## Bacteroides thetaiotaomicron BT_4260 Deoxycytidylate deaminase [Q89ZW1]

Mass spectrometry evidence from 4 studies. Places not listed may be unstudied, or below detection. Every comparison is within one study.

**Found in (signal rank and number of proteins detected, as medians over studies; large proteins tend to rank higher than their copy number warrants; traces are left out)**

* cultured cells [rank 900 of 1900 (3 studies, 640 to 1300)]
* cultured cells (Bacteroides thetaiotaomicron with Agathobacter rectalis) [rank 1200 of 2000 (1 study)]

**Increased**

* co-culture with Agathobacter rectalis vs mono-culture [Bacteroides thetaiotaomicron grown anaerobically in mGAM medium]: 1.7x (n=4)